== PE P-16:0_18:0 ==

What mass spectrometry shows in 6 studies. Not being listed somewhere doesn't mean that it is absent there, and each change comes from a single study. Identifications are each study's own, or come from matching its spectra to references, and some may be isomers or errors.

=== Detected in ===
  MCF-7 cells (Homo sapiens) — 1 study
  T-47D cells (Homo sapiens) — 1 study
  A549 cells (Homo sapiens) — 1 study
  adrenal gland (Mus musculus) — 1 study
  bone marrow-derived macrophages (Mus musculus) — 1 study
  spleen (Myotis lucifugus) — 1 study
  spleen (Myotis lucifugus with Pseudogymnoascus destructans) — 1 study
  white adipose tissue (Myotis lucifugus) — 1 study

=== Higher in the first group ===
  bone marrow-derived macrophages from male C57BL/6J mice | TLR2 ligand (48 h) vs untreated | 2.7x (n=4)
  bone marrow-derived macrophages from male C57BL/6J mice | TLR7 ligand (48 h) vs untreated | 5x (n=4)
  bone marrow-derived macrophages from male C57BL/6J mice | TLR9 ligand (48 h) vs untreated | 5.1x (n=4)
  bone marrow-derived macrophages differentiated in culture from C57BL/6J mice | TLR7 ligand (24 h) vs untreated | 1.9x (n=4)
  bone marrow-derived macrophages differentiated in culture from C57BL/6J mice | TLR9 ligand (24 h) vs untreated | 1.6x (n=4)
  bone marrow-derived macrophages differentiated in culture from C57BL/6J mice | TLR2 ligand (48 h) vs untreated | 3x (n=4)
  bone marrow-derived macrophages differentiated in culture from C57BL/6J mice | TLR7 ligand (48 h) vs untreated | 4x (n=4)
  bone marrow-derived macrophages differentiated in culture from C57BL/6J mice | TLR9 ligand (48 h) vs untreated | 3.3x (n=4)
  bone marrow-derived macrophages from C57BL/6J mice | TLR2 ligand (48 h) vs untreated, wild type | 2.6x (n=4)
  bone marrow-derived macrophages from C57BL/6J mice | TLR2 ligand (48 h) vs untreated, TRIF knockout | 2.3x (n=4)
  bone marrow-derived macrophages from C57BL/6J mice | TLR3 ligand (48 h) vs untreated, TRIF knockout | 1.9x (n=4)
  bone marrow-derived macrophages from C57BL/6J mice | TLR4 ligand (48 h) vs untreated, TRIF knockout | 2.6x (n=3)
  bone marrow-derived macrophages from C57BL/6J mice | TLR2 ligand (48 h) vs untreated | 2.5x (n=4)
  bone marrow-derived macrophages from C57BL/6J mice | TLR4 ligand (48 h) vs untreated | 1.6x (n=4)
  bone marrow-derived macrophages from C57BL/6J mice | TLR7 ligand (48 h) vs untreated | 3.2x (n=4)
  bone marrow-derived macrophages from C57BL/6J mice | TLR9 ligand (48 h) vs untreated | 2.8x (n=4)
  bone marrow-derived macrophages from C57BL/6J mice | TLR4 ligand (48 h) vs untreated, in MyD88 knockout | 1.5x (n=4)
  bone marrow-derived macrophages from C57BL/6J mice, wild-type | TLR4 ligand vs untreated | 2.7x (n=4)
  bone marrow-derived macrophages from C57BL/6J mice, IFNAR knockout | TLR4 ligand vs untreated, in IFNAR knockout cells | 2.4x (n=4)